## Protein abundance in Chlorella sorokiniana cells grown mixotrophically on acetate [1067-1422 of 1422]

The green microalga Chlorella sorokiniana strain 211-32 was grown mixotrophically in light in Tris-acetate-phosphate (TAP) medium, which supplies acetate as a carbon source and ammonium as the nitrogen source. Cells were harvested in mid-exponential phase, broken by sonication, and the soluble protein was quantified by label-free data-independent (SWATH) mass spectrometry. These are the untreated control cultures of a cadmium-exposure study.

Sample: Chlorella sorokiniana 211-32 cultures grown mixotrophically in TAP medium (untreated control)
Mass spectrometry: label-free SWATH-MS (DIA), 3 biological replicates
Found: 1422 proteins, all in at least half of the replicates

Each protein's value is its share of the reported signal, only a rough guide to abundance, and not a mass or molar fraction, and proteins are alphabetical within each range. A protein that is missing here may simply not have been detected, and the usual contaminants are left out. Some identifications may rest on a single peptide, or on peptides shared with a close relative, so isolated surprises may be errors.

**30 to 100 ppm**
C2E21_0166 (Methionine aminopeptidase) [A0A2P6U537]
C2E21_0173 (UDP-glucose 6-dehydrogenase) [A0A2P6U4R4]
C2E21_0369 (ABC transporter F family member 3) [A0A2P6U4V9]
C2E21_0430 (Atp-dependent protease subunit) [A0A2P6U4L5]
C2E21_0439 (RNA-binding 45 isoform X1) [A0A2P6U5J4]
C2E21_0558 (Nudix hydrolase chloroplastic-like) [A0A2P6U553]
C2E21_0730 (Phosphoribosylglycinamide chloroplastic) [A0A2P6U216]
C2E21_0943 (Ubiquitin-40S ribosomal S27a) [A0A2P6U1W4]
C2E21_0955 (Putative ribosome-binding factor chloroplastic) [A0A2P6U2I5]
C2E21_0959 (Malate synthase) [A0A2P6U1K2]
C2E21_1149 (Malate dehydrogenase) [A0A2P6U1Y4]
C2E21_1156 (Pantoate--beta-alanine ligase) [A0A2P6U205]
C2E21_1301 (CBS domain-containing mitochondrial) [A0A2P6U2R2]
C2E21_1350 (KRR1 small subunit processome component) [A0A2P6U171]
C2E21_1369 (Adenylate kinase) [A0A2P6TZJ4]
C2E21_1403 (Transducin WD40 repeat-like superfamily isoform 2) [A0A2P6U0M1]
C2E21_1466 (Sm-like protein LSM2) [A0A2P6TZJ7]
C2E21_1491 (UBX domain-containing 4) [A0A2P6TZL0]
C2E21_1604 (1 domain containing expressed) [A0A2P6U1I5]
C2E21_1628 (Plastid-lipid-associated chloroplastic-like) [A0A2P6TZN4]
C2E21_1786 (Nuclear snf4) [A0A2P6TZM6]
C2E21_1873 (6-phosphogluconolactonase 1) [A0A2P6U155]
C2E21_1934 (Histidyl-tRNA synthetase isoform A) [A0A2P6U0R2]
C2E21_2063 (Iron hydrogenase assembly) [A0A2P6TZ86]
C2E21_2083 (Uncharacterized protein) [A0A2P6TYU0]
C2E21_2099 (NADH:ubiquinone oxidoreductase 24 kDa subunit) [A0A2P6TYW8]
C2E21_2114 (LHCP TRANSLOCATION DEFECT-like) [A0A2P6TZ60]
C2E21_2123 (U4 U6 small nuclear ribonucleo Prp31-like) [A0A2P6TYB7]
C2E21_2139 (Peptide deformylase) [A0A2P6TXS8]
C2E21_2185 (Inositol hexakisphosphate and diphosphoinositol-pentakisphosphate kinase) [A0A2P6TY43]
C2E21_2237 (P-type ATPase PMA1) [A0A2P6TYI8]
C2E21_2341 (5-3 exoribonuclease 1) [A0A2P6TY66]
C2E21_2424 (DUF866 domain-containing) [A0A2P6TZE2]
C2E21_2485 (Ribosomal L17) [A0A2P6TYM1]
C2E21_2521 (Phosphoserine phosphatase) [A0A2P6TYD7]
C2E21_2550 (DEAD box RNA helicase isoform A) [A0A2P6TZ65]
C2E21_2609 (T9SS C-terminal target domain-containing) [A0A2P6TXF1]
C2E21_2654 (R-SNARE VAMP72-family) [A0A2P6TZD6]
C2E21_2674 (Chloride conductance regulatory ICln-like isoform X1) [A0A2P6TYV6]
C2E21_2756 (DnaJ-like protein) [A0A2P6TWA2]
C2E21_2786 (Serine carboxypeptidase-like enzyme) [A0A2P6TVJ9]
C2E21_2880 (Carnosine synthase 1) [A0A2P6TVS7]
C2E21_2911 (Epimerase family SDR39U1 chloroplastic isoform X1 isoform B) [A0A2P6TX35]
C2E21_3088 (CHROMATIN REMODELING 4-like isoform X1) [A0A2P6TX58]
C2E21_3114 (Hydroxymethylglutaryl-mitochondrial) [A0A2P6TW48]
C2E21_3404 (Generic methyltransferase isoform A) [A0A2P6TVA8]
C2E21_3409 (Selenium binding) [A0A2P6TUH8]
C2E21_3495 (Aminoacrylate hydrolase) [A0A2P6TUM5]
C2E21_3509 (Calcium-dependent kinase) [A0A2P6TV90]
C2E21_3534 (Cyclic nucleotide-gated ion channel 1) [A0A2P6TUU7]
C2E21_3647 (ARF guanine-nucleotide exchange factor GNOM-like) [A0A2P6TUU3]
C2E21_3715 (Plasma-membrane proton-efflux P-type ATPase isoform B) [A0A2P6TUA5]
C2E21_3805 (Apicoplast ribosomal L33) [A0A2P6TTJ6]
C2E21_3896 (Peptidyl-prolyl cis-trans isomerase B) [A0A2P6TSH8]
C2E21_4001 (SCO1-like protein mitochondrial) [A0A2P6TSR6]
C2E21_4207 (Dihydropyrimidine dehydrogenase) [A0A2P6TTQ6]
C2E21_4264 (Translocase of chloroplast chloroplastic-like) [A0A2P6TT46]
C2E21_4279 (Ras-related RABA1f) [A0A2P6TU07]
C2E21_4303 (Universal stress) [A0A2P6TTR5]
C2E21_4543 (ATP-dependent Clp protease proteolytic subunit) [A0A2P6TQX0]
C2E21_4554 (Gamma carbonic anhydrase-like mitochondrial) [A0A2P6TR77]
C2E21_4600 (E3 ubiquitin-ligase ORTHRUS 2-like) [A0A2P6TRN0]
C2E21_4644 (ATP phosphoribosyltransferase) [A0A2P6TQT4]
C2E21_4713 (Phytoene desaturase) [A0A2P6TR05]
C2E21_4823 (OTU domain-containing) [A0A2P6TR58]
C2E21_5001 (Thioredoxin superfamily) [A0A2P6TQD5]
C2E21_5024 (Phosphoribosylamine--glycine ligase) [A0A2P6TQ96]
C2E21_5148 (Oxidoreductase TDA3) [A0A2P6TQ60]
C2E21_5159 (BAP29/BAP31 transmembrane domain-containing protein) [A0A2P6TQD7]
C2E21_5276 (Nuclear pore complex Nup205) [A0A2P6TQR2]
C2E21_5362 (Vacuolar sorting-associated 26A-like isoform A) [A0A2P6TP70]
C2E21_5374 (Dihydrolipoamide acetyltransferase component of pyruvate dehydrogenase complex) [A0A2P6TNP3]
C2E21_5425 (Cactin isoform B) [A0A2P6TNJ9]
C2E21_5509 (non-specific serine/threonine protein kinase) [A0A2P6TP71]
C2E21_5631 (PITH domain-containing protein) [A0A2P6TP48]
C2E21_5739 (RNA binding) [A0A2P6TMG8]
C2E21_5888 (Ribosomal protein) [A0A2P6TM68]
C2E21_5919 (Partner of Y14 and mago-like) [A0A2P6TM84]
C2E21_6018 (Ribosome assembly factor mrt4) [A0A2P6TMS9]
C2E21_6063 (Mitochondrial import inner membrane translocase subunit Tim13) [A0A2P6TMR2]
C2E21_6070 (Hsp70-binding 1) [A0A2P6TMB3]
C2E21_6204 (Bifunctional dihydrofolate reductase-thymidylate synthase) [A0A2P6TL15]
C2E21_6252 (Glycosyl hydrolases family 31 isoform 1) [A0A2P6TL20]
C2E21_6289 (Lysine-specific demethylase 2A-like) [A0A2P6TKX1]
C2E21_6326 (NLP1-like isoform X1) [A0A2P6TLR1]
C2E21_6432 (ATP-dependent Clp protease proteolytic subunit) [A0A2P6TKZ2]
C2E21_6456 (NEDD8-activating enzyme E1 catalytic subunit isoform B) [A0A2P6TKS5]
C2E21_6461 (Putative NOT transcription complex subunit VIP2 isoform X2) [A0A2P6TLJ3]
C2E21_6492 (Importin-11 isoform A) [A0A2P6TKU8]
C2E21_6577 (Histone deacetylase) [A0A2P6TJJ1]
C2E21_6651 (12-oxophytodienoic acid reductase) [A0A2P6TKG2]
C2E21_6662 (Copper homeostasis) [A0A2P6TJL9]
C2E21_6766 (Transmembrane 9 superfamily member) [A0A2P6TJY3]
C2E21_6815 (Thylakoid lumenal 29 kDa chloroplastic) [A0A2P6TKB2]
C2E21_6974 (Large proline-rich BAG6) [A0A2P6TIV5]
C2E21_7085 (DNA topoisomerase 2) [A0A2P6TJI0]
C2E21_7177 (Nuclear pore complex protein Nup85) [A0A2P6THL1]
C2E21_7326 (Vacuolar proton ATPase a3-like) [A0A2P6THS2]
C2E21_7353 (Malic enzyme) [A0A2P6THW9]
C2E21_7396 (Uncharacterized protein) [A0A2P6TI25]
C2E21_7431 (E3 ubiquitin-ligase UPL3-like) [A0A2P6TIG5]
C2E21_7538 (Pentatricopeptide repeat-containing mitochondrial) [A0A2P6TGX5]
C2E21_7542 (Putative rRNA-processing EBP2-like protein) [A0A2P6TH66]
C2E21_7552 (Protease Do-like 9) [A0A2P6TH98]
C2E21_7553 (Vacuolar ATP synthase subunit E) [A0A2P6THB3]
C2E21_7572 (54S ribosomal mitochondrial) [A0A2P6TH83]
C2E21_7609 (Anucleate primary sterigmata B) [A0A2P6THD5]
C2E21_7620 (Thiosulfate sulfurtransferase chloroplastic-like) [A0A2P6TGY0]
C2E21_7702 (Glucose-6-phosphate 1-dehydrogenase) [A0A2P6TGV2]
C2E21_7741 (Apocarotenoid-15,15-oxygenase) [A0A2P6TGL6]
C2E21_7786 (Long-chain-fatty-acid-ligase 15) [A0A2P6TG91]
C2E21_7796 (Nicotinamidase) [A0A2P6TGK4]
C2E21_7950 (Eukaryotic translation initiation factor 2 subunit beta) [A0A2P6TFK1]
C2E21_8017 (DUF1995 domain-containing protein) [A0A2P6TG01]
C2E21_8046 (Protein transport protein SEC23) [A0A2P6TFV2]
C2E21_8047 (SIN3 component of histone deacetylase complex isoform B) [A0A2P6TFQ4]
C2E21_8118 (Translation factor GUF1 homolog, chloroplastic) [A0A2P6TFQ3]
C2E21_8191 (NHL repeat-containing 2 isoform B) [A0A2P6TF58]
C2E21_8275 (Peptidylprolyl isomerase) [A0A2P6TEV6]
C2E21_8372 (ATP-dependent Clp protease proteolytic subunit) [A0A2P6TF49]
C2E21_8623 (Aspartate aminotransferase) [A0A2P6TE80]
C2E21_8682 (Nitric oxide synthase-interacting) [A0A2P6TE17]
C2E21_8835 (PCI domain-containing 2) [A0A2P6TDL6]
C2E21_8837 (Notchless-like protein) [A0A2P6TDB5]
C2E21_9007 (Tyrosine-specific transport-like) [A0A2P6TD13]
C2E21_9395 (Melanotransferrin isoform X1) [A0A2P6TBJ5]
C2E21_9407 (Phosphoenolpyruvate carboxykinase) [A0A2P6TBJ6]

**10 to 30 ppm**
C2E21_0013 (Enoyl-hydratase) [A0A2P6U5L7]
C2E21_0029 (RNA-binding 8A) [A0A2P6U4E3]
C2E21_0099 (Formation of crista junctions 1 isoform X2 isoform B) [A0A2P6U3S3]
C2E21_0109 (Endoplasmic reticulum oxidoreductin 1) [A0A2P6U5P9]
C2E21_0114 (DnaJ-like protein subfamily B member 4-like isoform B) [A0A2P6U4Z5]
C2E21_0184 (Transmembrane emp24 domain-containing p24beta3-like) [A0A2P6U4F1]
C2E21_0203 (Ubiquitin-conjugating enzyme E2 7) [A0A2P6U3S7]
C2E21_0211 (BP28 C-terminal domain-containing protein) [A0A2P6U5N1]
C2E21_0233 (RNA polymerase-associated CTR9-like protein) [A0A2P6U592]
C2E21_0264 (Multifunctional fusion protein) [A0A2P6U5M3]
C2E21_0295 (Pre-rRNA-processing TSR1-like protein) [A0A2P6U542]
C2E21_0348 (Shaggy-related kinase epsilon) [A0A2P6U436]
C2E21_0365 (IWS1-like protein) [A0A2P6U5B2]
C2E21_0442 (Phosphoinositide phosphatase SAC6) [A0A2P6U5K4]
C2E21_0727 (Non-canonical E2 ubiquitin-conjugating enzyme C-terminal domain-containing protein) [A0A2P6U1X2]
C2E21_0746 (Phosphoglycerate mutase) [A0A2P6U1Z8]
C2E21_1008 (ATP-dependent RNA helicase DDX1) [A0A2P6U292]
C2E21_1072 (MTTase N-terminal domain-containing protein) [A0A2P6U1X1]
C2E21_1126 (Electron transfer flavo subunit beta) [A0A2P6U3D1]
C2E21_1226 (Cleavage and polyadenylation specificity factor subunit 2) [A0A2P6U1S8]
C2E21_1274 (Vacuolar sorting-associated VTA1-like protein) [A0A2P6U3H0]
C2E21_1443 (3-ketoacyl-synthase 11 isoform A) [A0A2P6U097]
C2E21_1467 (Peptidyl-prolyl cis-trans isomerase CYP19-3 isoform X2) [A0A2P6U099]
C2E21_1582 (DHHA1 domain) [A0A2P6U0C3]
C2E21_1644 (Thylakoid lumenal chloroplastic) [A0A2P6U092]
C2E21_1703 (IST1) [A0A2P6TZH4]
C2E21_1753 (Pterin-4-alpha-carbinolamine dehydratase) [A0A2P6U173]
C2E21_1760 (Inositol oxygenase 1-like isoform X1) [A0A2P6TZM4]
C2E21_1761 (RRM domain-containing protein) [A0A2P6U048]
C2E21_1868 (CCA tRNA nucleotidyltransferase 2) [A0A2P6U027]
C2E21_1878 (Disulfide-isomerase like 2-2) [A0A2P6U0E7]
C2E21_1921 (Glutathione S-transferase isoform B) [A0A2P6TZS9]
C2E21_1961 (Dynamin-related 3B-like isoform B) [A0A2P6U1B3]
C2E21_1992 (Sorbitol dehydrogenase) [A0A2P6U1G5]
C2E21_2111 (Bromodomain-containing 4) [A0A2P6TXJ4]
C2E21_2144 (Amine oxidase) [A0A2P6TY03]
C2E21_2163 (Thymidylate kinase-like isoform X2) [A0A2P6TY72]
C2E21_2240 (Sulfur stress regulator isoform A) [A0A2P6TYQ0]
C2E21_2302 (Uncharacterized protein) [A0A2P6TXF2]
C2E21_2317 (NAD(P) mitochondrial isoform B) [A0A2P6TXK7]
C2E21_2320 (Dehydroquinate dehydratase) [A0A2P6TY67]
C2E21_2365 (Sedoheptulose-1,7-chloroplastic) [A0A2P6TY84]
C2E21_2376 (Nuclear pore complex NUP98A isoform X1 isoform A) [A0A2P6TXL3]
C2E21_2394 (Ribosome biogenesis protein BOP1 homolog) [A0A2P6TY76]
C2E21_2401 (Rubisco activase) [A0A2P6TYH6]
C2E21_2587 (Aspartic ase A2 isoform X1) [A0A2P6TZD0]
C2E21_2641 (Putative membrane-associated 30 kDa chloroplastic) [A0A2P6TXP8]
C2E21_2666 (Binding partner of ACD11 1-like) [A0A2P6TXK4]
C2E21_2746 (Putative pre-mRNA-splicing factor ATP-dependent RNA helicase) [A0A2P6TWD5]
C2E21_2759 (Flagellar associated) [A0A2P6TXD2]
C2E21_2771 (Heat shock STI) [A0A2P6TWX4]
C2E21_2794 (Small nuclear ribonucleoprotein Sm D1) [A0A2P6TVR7]
C2E21_2900 (Cytochrome b-c1 complex subunit 7) [A0A2P6TX21]
C2E21_2982 (Far upstream element-binding 2 isoform A) [A0A2P6TVJ5]
C2E21_3069 (DNA mismatch repair MSH3) [A0A2P6TWA0]
C2E21_3073 (Splicing factor U2AF-associated 2 isoform A) [A0A2P6TVN0]
C2E21_3149 (DNA-directed RNA polymerases II and V subunit 8A-like) [A0A2P6TVX8]
C2E21_3253 (Replication factor C subunit 1) [A0A2P6TWQ1]
C2E21_3257 (Type I inositol 1,4,5-trisphosphate 5-phosphatase 12) [A0A2P6TX15]
C2E21_3344 (Seleno O isoform A) [A0A2P6TU92]
C2E21_3361 (NADH dehydrogenase [ubiquinone] iron-sulfur mitochondrial) [A0A2P6TUS5]
C2E21_3434 (RNA-binding RBM5 and related containing G-patch and RRM domains (ISS)) [A0A2P6TUV9]
C2E21_3539 (Zinc finger CCCH domain-containing 13-like) [A0A2P6TV07]
C2E21_3544 (Cupin family) [A0A2P6TUY8]
C2E21_3555 (Isopentenyldiphosphate delta-isomerase) [A0A2P6TUL7]
C2E21_3556 (Fructokinase) [A0A2P6TVC8]
C2E21_3618 (DNA-directed RNA polymerase subunit) [A0A2P6TVE3]
C2E21_3652 (O-acetyl-ADP-ribose deacetylase MACROD2) [A0A2P6TU41]
C2E21_3653 (SH3 domain-containing) [A0A2P6TUD8]
C2E21_3713 (Enoyl hydratase isomerase) [A0A2P6TU34]
C2E21_3723 (3-oxoacyl-ACP synthase) [A0A2P6TV45]
C2E21_3768 (Ubiquitin domain-containing UBFD1-like) [A0A2P6TVJ7]
C2E21_3783 (Heterogeneous nuclear ribonucleo s A2 B1) [A0A2P6TSV7]
C2E21_3799 (NAD-dependent aldehyde dehydrogenase) [A0A2P6TT51]
C2E21_3802 (Sorting nexin 2B) [A0A2P6TTG7]
C2E21_3810 (Bifunctional riboflavin biosynthesis RIBA chloroplastic-like) [A0A2P6TSS0]
C2E21_3847 (U2 small nuclear ribonucleo A) [A0A2P6TTN9]
C2E21_3852 (Translation machinery-associated 22) [A0A2P6TSL9]
C2E21_3965 (Supervillin isoform X3) [A0A2P6TS98]
C2E21_3972 (Putative splicing factor 3A subunit 1 isoform A) [A0A2P6TTX7]
C2E21_4061 (Brefeldin A-inhibited guanine nucleotide-exchange 2-like) [A0A2P6TSV5]
C2E21_4406 (ALG-2 interacting X) [A0A2P6TRX7]
C2E21_4453 (Ribose-5-phosphate isomerase) [A0A2P6TRF5]
C2E21_4478 (30S ribosomal S5) [A0A2P6TS13]
C2E21_4557 (Cysteine synthase) [A0A2P6TRB4]
C2E21_4640 (Uncharacterized protein) [A0A2P6TRU3]
C2E21_4702 (RING-type domain-containing protein) [A0A2P6TRE2]
C2E21_4760 (AAA+ ATPase domain-containing protein) [A0A2P6TQV5]
C2E21_4799 (Methionine aminopeptidase 2) [A0A2P6TQU5]
C2E21_4801 (Divinyl chlorophyllide a 8-vinyl-chloroplastic) [A0A2P6TQQ3]
C2E21_4894 (Phospholipid/glycerol acyltransferase domain-containing protein) [A0A2P6TPH3]
C2E21_4919 (Beta-ureidopropionase) [A0A2P6TPV2]
C2E21_4990 (MPP-like metallohydrolase) [A0A2P6TPM5]
C2E21_5004 (Signal recognition particle subunit SRP68) [A0A2P6TQ16]
C2E21_5084 (MUT9-related serine threonine kinase) [A0A2P6TQ97]
C2E21_5095 (Type II cytoskeletal 2 epidermal) [A0A2P6TPR1]
C2E21_5226 (Photosystem I reaction center subunit VI-chloroplastic-like) [A0A2P6TPU7]
C2E21_5239 (Phosphofructokinase family isoform A) [A0A2P6TPT7]
C2E21_5258 (Alpha-amylase) [A0A2P6TQG1]
C2E21_5311 (Hemerythrin HHE cation binding domain) [A0A2P6TQI7]
C2E21_5340 (Anamorsin homolog) [A0A2P6TP36]
C2E21_5401 (Signal recognition particle 54 kDa chloroplastic isoform A) [A0A2P6TNJ4]
C2E21_5650 (Peptidylprolyl isomerase) [A0A2P6TNG2]
C2E21_5695 (Iron-sulfur cluster assembly isoform B) [A0A2P6TNI5]
C2E21_5736 (Beta-carotene hydroxylase) [A0A2P6TMA3]
C2E21_5786 (Acyl-coenzyme A oxidase peroxisomal) [A0A2P6TM95]
C2E21_5806 (Something about silencing 10) [A0A2P6TMG0]
C2E21_5830 (Nitrilase cyanide hydratase and apolipo N-acyltransferase family) [A0A2P6TMT6]
C2E21_5958 (Mitochondrial pyruvate dehydrogenase kinase) [A0A2P6TMX2]
C2E21_6056 (Epimerase) [A0A2P6TN05]
C2E21_6104 (Pre-mRNA-processing factor 17-like isoform X1) [A0A2P6TM94]
C2E21_6211 (Sulfur stress regulator) [A0A2P6TKW5]
C2E21_6263 (Mitogen-activated protein kinase) [A0A2P6TLP1]
C2E21_6434 (ATP-dependent Clp protease proteolytic subunit) [A0A2P6TKT8]
C2E21_6497 (Adenylate kinase isoenzyme 6 homolog) [A0A2P6TL99]
C2E21_6514 (Petal death) [A0A2P6TKF4]
C2E21_6717 (Exosome complex exonuclease RRP44) [A0A2P6TKP9]
C2E21_6749 (Putative transcriptional regulatory protein) [A0A2P6TJY4]
C2E21_6776 (Nuclear pore complex NUP62) [A0A2P6TJR0]
C2E21_6787 (Phospholipase A-2-activating) [A0A2P6TJZ6]
C2E21_6878 (Insulin-degrading enzyme) [A0A2P6TJC2]
C2E21_6926 (Phosphoenolpyruvate carboxylase 4) [A0A2P6TIW5]
C2E21_6953 (Nuclease) [A0A2P6TIZ8]
C2E21_6976 (Uncharacterized protein) [A0A2P6TJ24]
C2E21_7052 (Endoplasmic reticulum-Golgi intermediate compartment 3) [A0A2P6TII4]
C2E21_7240 (40S ribosomal S15) [A0A2P6TI05]
C2E21_7280 (Calcium homeostasis regulater C 1) [A0A2P6THZ1]
C2E21_7487 (Diphthine synthase) [A0A2P6THK5]
C2E21_7500 (Myosin-J heavy chain) [A0A2P6THC5]
C2E21_7519 (Beta-carotene 15,15-monooxygenase) [A0A2P6TGT7]
C2E21_7557 (Ureidoglycolate hydrolase) [A0A2P6TH09]
C2E21_7584 (Viral A-type inclusion) [A0A2P6TGW8]
C2E21_7615 (Putative ATP-dependent RNA helicase DHX35) [A0A2P6TH97]
C2E21_7650 (Ester cyclase) [A0A2P6TH37]
C2E21_7688 (DIS3-like exonuclease 2) [A0A2P6TH29]
C2E21_7742 (20S-pre-rRNA D-site endonuclease nob1-like) [A0A2P6TG50]
C2E21_7749 (Vacuolar protein sorting-associated protein 35) [A0A2P6TGB8]
C2E21_7844 (F-box domain-containing) [A0A2P6TGD2]
C2E21_7937 (Nucleolar GTP-binding protein 1) [A0A2P6TGK0]
C2E21_7947 (ABC transporter F family member 5) [A0A2P6TGG7]
C2E21_7985 (IMP dehydrogenase GMP reductase) [A0A2P6TFE9]
C2E21_8176 (Eukaryotic translation initiation factor 3 subunit D-like) [A0A2P6TG23]
C2E21_8397 (Zeaxanthin epoxidase) [A0A2P6TEE4]
C2E21_8481 (Alcohol dehydrogenase) [A0A2P6TEJ0]
C2E21_8592 (Ribonucleoside-diphosphate reductase small chain) [A0A2P6TDS8]
C2E21_8616 (Thylakoid lumenal kDa chloroplastic) [A0A2P6TE82]
C2E21_8652 (NHP2 1) [A0A2P6TE07]
C2E21_8688 (IAA-amino acid hydrolase ILR1-like 3) [A0A2P6TDR5]
C2E21_8709 (Fructose-1-phosphate phosphatase) [A0A2P6TE66]
C2E21_8786 (Translation initiation factor eIF-2B subunit epsilon) [A0A2P6TD85]
C2E21_8799 (30S ribosomal S1) [A0A2P6TDE9]
C2E21_9001 (CMF receptor CMFR1) [A0A2P6TCZ7]
C2E21_9066 (Bifunctional sensory photoreceptor isoform A) [A0A2P6TCL7]
C2E21_9080 (LSM14-like protein A-like isoform X1) [A0A2P6TCI1]
C2E21_9279 (Splicing factor u2af 65 kDa) [A0A2P6TBY5]
C2E21_9287 (Ras-related RABB1c) [A0A2P6TBY8]
C2E21_9310 (Craniofacial development 1) [A0A2P6TBS4]
C2E21_9349 (Histidinol dehydrogenase) [A0A2P6TBY4]
C2E21_9363 (Electron transfer flavo subunit beta) [A0A2P6TBW9]
C2E21_9368 (Probable methylthioribulose-1-phosphate dehydratase) [A0A2P6TBM9]
C2E21_9372 (Kelch domain-containing 4) [A0A2P6TBV3]
C2E21_9439 (Nuclear pore complex Nup155 isoform A) [A0A2P6TBM4]
C2E21_9490 (60S ribosomal L31) [A0A2P6TB90]
C2E21_9520 (Signal recognition particle 54 kDa protein) [A0A2P6TB56]
C2E21_9533 (26S proteasome non-ATPase regulatory subunit 14-like protein) [A0A2P6TB59]

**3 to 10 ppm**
C2E21_0138 (Ribosome maturation SBDS) [A0A2P6U4I9]
C2E21_0247 (Enhancer of mRNA-decapping 4-like) [A0A2P6U5F8]
C2E21_0447 (MEI2-like 1 isoform X1) [A0A2P6U4S1]
C2E21_0588 (Cysteine desulfurase) [A0A2P6U3X4]
C2E21_0604 (Chloroplast stem-loop binding of 41 kDa chloroplastic) [A0A2P6U5I1]
C2E21_1222 (CD2 antigen cytoplasmic tail-binding 2) [A0A2P6U2U5]
C2E21_1768 (Universal stress A) [A0A2P6U0J9]
C2E21_1892 (Rab9 effector with kelch motifs) [A0A2P6U181]
C2E21_1937 (Trimeric intracellular cation channel type B) [A0A2P6U0C4]
C2E21_1990 (Inositol polyphosphate multikinase) [A0A2P6TZS7]
C2E21_2032 (Diflavin flavo A) [A0A2P6TXU1]
C2E21_2188 (Nucleolar GTP-binding 1) [A0A2P6TYJ3]
C2E21_2227 (Nucleolar complex 2) [A0A2P6TZ48]
C2E21_2277 (26S proteasome non-ATPase regulatory subunit 8-like protein A) [A0A2P6TZ15]
C2E21_2465 (ATP-binding cassette sub-family D member 4) [A0A2P6TZ46]
C2E21_2611 (Sortilin) [A0A2P6TZ35]
C2E21_2797 (Saccharopine dehydrogenase) [A0A2P6TW45]
C2E21_2981 (FAM63A-like isoform X2) [A0A2P6TW77]
C2E21_3049 (Amidase signature enzyme) [A0A2P6TVN9]
C2E21_3418 (Aldehyde dehydrogenase 22A1) [A0A2P6TUJ0]
C2E21_3485 (RNA recognition motif-containing isoform 1) [A0A2P6TUE4]
C2E21_3490 (Uncharacterized protein) [A0A2P6TUQ7]
C2E21_3778 (ATP-dependent protease ATPase subunit) [A0A2P6TSV3]
C2E21_3781 (Interferon-related developmental regulator family) [A0A2P6TSD6]
C2E21_3791 (Uncharacterized protein) [A0A2P6TU04]
C2E21_3878 (Ultraviolet-B receptor UVR8) [A0A2P6TTL8]
C2E21_4055 (Histone H3) [A0A2P6TS80]
C2E21_4236 (Sulfate adenylyltransferase) [A0A2P6TSI6]
C2E21_4241 (Peptidase S41 family) [A0A2P6TST9]
C2E21_4274 (Calcium-transporting endoplasmic reticulum-type) [A0A2P6TTB0]
C2E21_4290 (Ubiquitin-fold modifier 1) [A0A2P6TTQ4]
C2E21_4413 (Transcription factor Myb13) [A0A2P6TR24]
C2E21_4430 (2-C-methyl-D-erythritol 4-phosphate chloroplastic) [A0A2P6TRC8]
C2E21_4444 (Triphosphate tunel metalloenzyme 3-like) [A0A2P6TRV8]
C2E21_4613 (Beta-Ig-H3 fasciclin) [A0A2P6TQQ9]
C2E21_4686 (Splicing CC1) [A0A2P6TQP7]
C2E21_4826 (FLU chloroplast alternative spliced version l-FLP) [A0A2P6TQX6]
C2E21_4921 (DNA repair XRCC3-like protein) [A0A2P6TQJ5]
C2E21_5045 (Kinesin K39 isoform A) [A0A2P6TPQ7]
C2E21_5462 (Vacuolar-sorting-associated 11-like protein isoform B) [A0A2P6TP26]
C2E21_5524 (Putative anion transporter chloroplastic isoform X1) [A0A2P6TNR5]
C2E21_5748 (Transcription elongation factor SPT6 isoform A) [A0A2P6TM89]
C2E21_5910 (Ankyrin repeat family isoform B) [A0A2P6TMH9]
C2E21_6258 (Dynamin-related GTPase isoform A) [A0A2P6TL80]
C2E21_6483 (Thymocyte nuclear 1) [A0A2P6TKZ1]
C2E21_6723 (Eukaryotic translation initiation factor eIF2A family) [A0A2P6TKJ6]
C2E21_6737 (Pyruvate dehydrogenase E1 component subunit beta-chloroplastic-like) [A0A2P6TKK3]
C2E21_6794 (Dihydroorotase) [A0A2P6TK35]
C2E21_7168 (Golgin candidate 1) [A0A2P6TJ40]
C2E21_8013 (Nuclear pore complex protein) [A0A2P6TFL2]
C2E21_8021 (DNA helicase) [A0A2P6TFZ5]
C2E21_8038 (Ubiquitin thioesterase OTU1) [A0A2P6TG40]
C2E21_8055 (Nucleoside diphosphate sugar epimerase) [A0A2P6TFQ0]
C2E21_8344 (Cytochrome c6) [A0A2P6TF92]
C2E21_8442 (Mitogen-activated protein kinase) [A0A2P6TEH0]
C2E21_8450 (Putative GTP-binding-like isoform B) [A0A2P6TES2]
C2E21_8956 (Microtubule associated isoform A) [A0A2P6TD14]
C2E21_8992 (Origin recognition complex subunit 2) [A0A2P6TD54]
C2E21_9071 (Proteasome activator subunit 4) [A0A2P6TCR3]
C2E21_9285 (Pescadillo homolog) [A0A2P6TBP8]

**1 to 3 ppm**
C2E21_3983 (Elongation factor 3) [A0A2P6TTF2]
C2E21_4897 (Amino-acid permease BAT1-like protein) [A0A2P6TQI5]
C2E21_5234 (Translation initiation factor eIF-2B subunit alpha-like) [A0A2P6TQC8]
C2E21_5542 (Peptidylprolyl isomerase) [A0A2P6TNP1]